**TLC domain-containing protein 1 (TLCD1) in Homo sapiens [Q96CP7]**

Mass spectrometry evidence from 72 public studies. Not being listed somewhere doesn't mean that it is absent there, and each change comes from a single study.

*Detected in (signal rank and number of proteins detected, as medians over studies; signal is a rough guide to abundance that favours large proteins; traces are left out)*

- OV231 cells | #1300 of 7200 (1 study)
- H441 cells | #2200 of 7700 (2 studies, 1200 to 3300)
- jejunal enteroids | #2300 of 6700 (1 study)
- PEO1 cells | #2400 of 6300 (1 study)
- OV81.2 cells | #2700 of 7200 (1 study)
- prostate cancer organoids | #3000 of 7100 (1 study)
- NCI-H2030 cells | #2600 of 5000 (1 study)
- A549-ACE2 cells (Homo sapiens with Severe acute respiratory syndrome-related coronavirus) | #2800 of 5700 (1 study)
- induced pluripotent stem cells | #3300 of 7900 (4 studies, 2000 to 3900)
- A549-ACE2 cells (Homo sapiens with Severe acute respiratory syndrome coronavirus 2) | #2800 of 5700 (1 study)
- Panc 10.05 cells | #2900 of 5500 (1 study)
- jejunal enterocytes | #3100 of 6200 (1 study)
- A549-ACE2 cells | #3000 of 5700 (1 study)
- OVCAR-3 cells | #3800 of 8700 (2 studies, 1400 to 6200)
- SUM159PT cells | #3100 of 5500 (1 study)
- A549 cells | #3700 of 7600 (4 studies, 2000 to 4800)
- OE33 cells | #3200 of 5500 (1 study)
- cultured cancer cells | #4000 of 8300 (1 study)
- U2OS cells | #4000 of 7700 (2 studies, 3400 to 4500)
- 22Rv1 cells | #3300 of 5100 (1 study)
- jejunal mucosa | #3700 of 6400 (1 study)
- HPAF-II cells | #3400 of 4900 (1 study)
- Capan-2 cells | #3400 of 4900 (1 study)
- HEK293T cells | #4500 of 8200 (6 studies, 2500 to 6700)
- A549 cells (Homo sapiens with Human adenovirus C serotype 5) | #3700 of 5600 (1 study)
- MIA PaCa-2 cells | #4600 of 7700 (2 studies, 4500 to 4700)
- LNCaP cells | #4200 of 6300 (4 studies, 1800 to 5000)
- VCaP cells | #4500 of 7100 (1 study)
- HEK293 cells | #5000 of 8600 (4 studies, 4200 to 5900)
- MCF-7 cells | #4700 of 7300 (4 studies, 2900 to 5900)
- HCT116 cells | #5100 of 8300 (3 studies, 3900 to 5800)
- prostate cancer cells | #5800 of 9600 (1 study)
- U-87 MG cells | #5100 of 7400 (1 study)
- HepG2 cells | #5300 of 7800 (1 study)
- trophectoderm-like cells | #6000 of 8600 (1 study)
- MDA-MB-231 cells | #6300 of 9400 (3 studies, 4200 to 6600)

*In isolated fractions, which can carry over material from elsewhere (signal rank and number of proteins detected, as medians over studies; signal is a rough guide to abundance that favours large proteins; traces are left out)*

- A549 cells, late endosomes (Homo sapiens with Influenza A virus) | #1500 of 7200 (1 study)
- A549 cells, early endosomes (Homo sapiens with Influenza A virus) | #1600 of 7400 (1 study)

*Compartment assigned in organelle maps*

- plasma membrane | liver, SGBS adipocytes
- endoplasmic reticulum membrane (UniProt gives cell membrane) | HEK293 cells

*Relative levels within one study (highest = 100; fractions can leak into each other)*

- HEK293T cells 100, CAL-33 cells 46, SK-N-AS cells 21
- Panc 10.05 cells 100, HPAC cells 31, AsPC-1 cells 20, PANC-1 cells 12, down to MIA PaCa-2 cells 4
- fractions of MDA-MB-231 cells: motile vesicles 100, large extracellular vesicles 55, blebbisomes 47, small extracellular vesicles 4

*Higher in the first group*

- human 22Rv1 prostate cancer cells vs human RWPE-1 benign prostate epithelial cells; 22Rv1 prostate cancer cells vs benign RWPE-1 cells, both in MEM: 2x (n=3)
- human A549 lung carcinoma cells; cisplatin vs dimethylformamide vehicle: 1.8x (n=5)
- human HEK293T cells; DMAC1 knockout vs wild type: 2.1x (n=3)
- human HEK293T cells; NDUFA8 knockout vs wild type: 2.4x (n=3)
- human HEK293T cells; TIMMDC1 knockout vs wild type: 2.2x (n=3)
- human Huh7 cells; 10 µM DUBTAC A1 (48 h) vs DMSO: 1.7x (n=3)
- proliferative early-passage human IMR90 lung fibroblasts; Inflachromene (5 days) vs untreated: 2x (n=3)
- proliferative early-passage human IMR90 lung fibroblasts; serum starvation (0.01% FBS, 1 day) vs complete medium: 1.8x (n=3)
- human induced pluripotent stem cells 201B7 vs human dermal fibroblasts HDF1388 in culture; iPSC 201B7 vs parental dermal fibroblasts: 2.7x (n=3)
- human LNCaP prostate cancer cells vs human RWPE-1 benign prostate epithelial cells; LNCaP prostate cancer cells vs benign RWPE-1 cells, both in MEM: 2.6x (n=3)
- human LNCaP cells; compound T (48 h) vs DMSO: 1.8x (n=3)
- human PANC-1 pancreatic cancer cells; RMC-7977 (168 h) vs DMSO: 1.7x (n=3)
- human ReNcell neural stem cells differentiated into neurons; day 18 vs day 0 of neuronal induction, 3D culture: 1.6x (n=2)
- in vitro differentiated human SGBS adipocytes; 10 µM TBBPS vs DMSO (4 days): 1.5x (n=4)
- human SH-SY5Y neuroblastoma cells; differentiation for 10 days vs undifferentiated, wild type: 1.9x (n=3)

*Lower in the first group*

- human HCC827 lung adenocarcinoma cells; gefitinib-resistant HCC827/GR vs parental HCC827: 2.6x (n=3)
- human HEK293 cells; COX6B1 knockout vs wild type: 1.6x (n=3)
- human HEK293T cells; MLN4924 (2 µM, 24 h) vs DMSO: 1.8x (n=3)
- human HEK293T cells; chronic heat stress 39 °C for 4 days vs 37 °C, Hsp90β knockout: 1.6x (n=3)
- human iPSC-derived cells carrying doxycycline-inducible NGN2, cultured feeder-free; day 7 of neuronal induction vs undifferentiated iPSCs: 2.4x (n=3)
- human iPSC-derived cells carrying doxycycline-inducible NGN2, cultured feeder-free; day 14 of neuronal induction vs undifferentiated iPSCs: 2x (n=3)
- human induced pluripotent stem cells differentiated into keratinocytes in culture; passage 0 vs day 17 of differentiation: 1.9x (n=5)
- human JMSU1 bladder cancer cells; erdafitinib-resistant vs parental: 1.9x (n=3)
- membrane proteins from human lung adenocarcinoma cell lines; CL1-5 cell line vs CL1-0 cell line: 3.7x (n=3)
- human MCF7 breast cancer cells; long-term estrogen-deprived (LTED) vs parental, both serum-starved and unstimulated: 2.6x (n=3)
- human PC3 prostate cancer cells vs human RWPE-1 benign prostate epithelial cells; PC3 prostate cancer cells vs benign RWPE-1 cells, both in MEM: 3x (n=3)
- human ReNcell neural stem cells differentiated into neurons; day 3 vs day 0 of neuronal induction, 2D culture: 1.4x (n=2)

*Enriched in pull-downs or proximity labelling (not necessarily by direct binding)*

- neutravidin pull-downs of clicked probe-labeled proteins from human epithelial cancer cells; x-alk-IAA probe with UV vs DMSO vehicle: quantified only in x-alk-IAA UV (n=4)
- neutravidin pull-downs of clicked probe-labeled proteins from human epithelial cancer cells; x-alk-IAA probe with UV vs without UV: quantified only in x-alk-IAA UV (n=4)
- probe-labelled, click-enriched proteins from human HEK293T cells overexpressing ZDHHC20; ZDHHC20(Y181G) vs wild-type ZDHHC20, both labelled with 18-Bz probe: quantified only in Y181G mutant (n=4)
- anti-GFP BiCAP pull-downs from human HEK293T cells co-expressing V1 and V2 constructs; FAM134B BiCAP pull-down vs control vector pull-down, both with Torin 1: quantified only in FAM134B Torin (n=3)
- anti-Cav-1 pull-downs from human XG-21 myeloma cells vs anti-IgG isotype control pull-downs from human XG-21 myeloma cells; Cav-1 pull-down vs IgG isotype control pull-down: quantified only in Cav-1 IP (n=5)

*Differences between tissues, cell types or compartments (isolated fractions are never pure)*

- extracellular vesicles from human MDA-MB-231 breast cancer cells; MoVes vs small EVs: 29x higher (n=3)